## Proteins co-purifying with eGFP-Atg8 from rapamycin-treated Saccharomyces cerevisiae

Atg8 is a ubiquitin-like protein conjugated to lipid on autophagosomal membranes, where it binds the conjugation machinery and cargo receptors. Yeast expressing GFP-tagged Atg8 were treated with rapamycin to inhibit TORC1 and induce autophagy, and Atg8 was isolated on an anti-GFP matrix. An untagged strain served as the background control.

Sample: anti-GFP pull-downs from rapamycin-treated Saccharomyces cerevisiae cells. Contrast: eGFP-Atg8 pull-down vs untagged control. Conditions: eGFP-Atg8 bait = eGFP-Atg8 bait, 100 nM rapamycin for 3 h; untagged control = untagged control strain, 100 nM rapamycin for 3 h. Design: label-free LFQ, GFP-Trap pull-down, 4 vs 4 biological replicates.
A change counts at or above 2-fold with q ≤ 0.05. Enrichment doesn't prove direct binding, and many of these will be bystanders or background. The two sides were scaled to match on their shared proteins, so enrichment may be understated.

Of 1497 proteins compared, 145 were enriched.

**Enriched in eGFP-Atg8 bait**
Gene	Fold	Same direction in
ATG8	23000-fold	4/4
AIM21	370-fold	4/4
ATG3	320-fold	4/4
HCR1	310-fold	4/4
END3	260-fold	4/4
FAS2	74-fold	4/4
APE1	74-fold	4/4
PAN1	63-fold	4/4
LTV1	53-fold	4/4
RPL22A	24-fold	4/4
SAS10	24-fold	4/4
RIO1	23-fold	4/4
CLC1	23-fold	4/4
CRN1	20-fold	4/4
TIF3	19-fold	4/4
EDE1	14-fold	4/4
SDA1	14-fold	4/4
NBP2	14-fold	4/4
FAS1	13-fold	4/4
CHC1	12-fold	4/4
CNL1	12-fold	4/4
TUS1	11-fold	4/4
SYH1	10-fold	4/4
ATP14	9.6-fold	4/4
YAP1801	8.9-fold	4/4
CEX1	7-fold	4/4
NUP53	6.8-fold	4/4
HEM4	6.6-fold	4/4
NSP1	6.4-fold	4/4
NUP159	6.2-fold	4/4
ABP1	5.8-fold	4/4
YAP1802	5.8-fold	4/4
SPT2	5.8-fold	4/4
YMR295C	5.2-fold	4/4
SGM1	5.1-fold	4/4
POM34	4.8-fold	4/4
SEC16	4.5-fold	4/4
IMP3	4.3-fold	4/4
RPS5	4.2-fold	4/4
ATG1	4.2-fold	4/4
NCL1	4.2-fold	4/4
GYP1	4.1-fold	4/4
FPR3	4.1-fold	4/4
POM152	3.9-fold	4/4
BUD4	3.9-fold	4/4
ENT2	3.8-fold	4/4
PAH1	3.8-fold	4/4
RSM24	3.7-fold	4/4
SEC21	3.5-fold	4/4
ACF4	3.5-fold	4/4
RPS9B/RPS9A	3.4-fold	4/4
RPS10B	3.4-fold	4/4
RET3	3.3-fold	4/4
SMC3	3.3-fold	4/4
SLK19	3.2-fold	4/4
PAM1	3.2-fold	4/4
MRPS28	3.2-fold	4/4
TGL3	3.2-fold	4/4
YGR126W	3.2-fold	4/4
ECM33	3.1-fold	4/4
BCH2	3.1-fold	3/3
RBS1	3.1-fold	4/4
SAP185	3.1-fold	4/4
SNN1	3-fold	4/4
RPS0A	2.9-fold	4/4
MDR1	2.9-fold	4/4
RPS16B/RPS16A	2.9-fold	4/4
TSR1	2.9-fold	4/4
RPS11B/RPS11A	2.8-fold	4/4
KAR2	2.8-fold	4/4
LSB1	2.8-fold	4/4
TMA64	2.7-fold	4/4
SEC9	2.7-fold	4/4
RSM10	2.7-fold	4/4
DRE2	2.6-fold	4/4
HCH1	2.6-fold	4/4
PHO4	2.6-fold	4/4
RPS18B/RPS18A	2.6-fold	4/4
MPP10	2.6-fold	4/4
PRK1	2.5-fold	4/4
SLA1	2.5-fold	4/4
PAL1	2.5-fold	4/4
FPR4	2.5-fold	4/4
IKI3	2.5-fold	4/4
RPS15	2.5-fold	4/4
RPP1B	2.5-fold	4/4
IMH1	2.5-fold	4/4
ESC2	2.5-fold	4/4
RPS14A	2.4-fold	4/4
RPS1A	2.4-fold	4/4
RPS12	2.4-fold	4/4
RPS1B	2.4-fold	4/4
PRE1	2.4-fold	4/4
AKL1	2.4-fold	4/4
RPS23B/RPS23A	2.4-fold	4/4
SFB3	2.3-fold	4/4
TFC1	2.3-fold	4/4
AHP1	2.3-fold	4/4
YMR124W	2.3-fold	4/4
MRPS35	2.3-fold	2/2
SNX4	2.3-fold	4/4
SPC110	2.3-fold	4/4
VAB2	2.2-fold	4/4
NOP14	2.2-fold	4/4
RPL14A	2.2-fold	4/4
ADE8	2.2-fold	4/4
SUP45	2.2-fold	4/4
RPS27B/RPS27A	2.2-fold	4/4
ARF1/ARF2	2.2-fold	4/4
BSP1	2.2-fold	4/4
NUP157	2.2-fold	4/4
RPS7A	2.2-fold	4/4
SEC20	2.2-fold	4/4
GPM1	2.1-fold	4/4
CDC12	2.1-fold	4/4
RPS26B	2.1-fold	4/4
SYP1	2.1-fold	4/4
BLS1	2.1-fold	4/4
ENP1	2.1-fold	4/4
NUP57	2.1-fold	4/4
TMA19	2.1-fold	4/4
BLI1	2.1-fold	4/4
RPS6B/RPS6A	2.1-fold	4/4
URA6	2.1-fold	4/4
LSB3	2.1-fold	4/4
BNI4	2.1-fold	4/4
RPS13	2-fold	4/4
YPK2	2-fold	4/4
RPS7B	2-fold	4/4
NAF1	2-fold	4/4
IWR1	2-fold	4/4
UBP10	2-fold	4/4
RPS20	2-fold	4/4
NHP2	2-fold	4/4

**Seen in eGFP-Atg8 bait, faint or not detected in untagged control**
Symbol	Replicates detected
ATG16	4/4
ATG4	4/4
CMP2	4/4
ENT1	4/4
DYN2	4/4
THO2	4/4
HKR1	4/4
CYB2	4/4
SWE1	4/4
TAF10	4/4
SMC1	4/4

Known Atg8 partners are recovered, including the E2-like enzyme Atg3, the protease Atg4, Atg16 and the selective cargo aminopeptidase Ape1. Endocytic proteins such as End3, Pan1, Ede1, clathrin light and heavy chains, AP180A and epsin-1 are also enriched with the bait.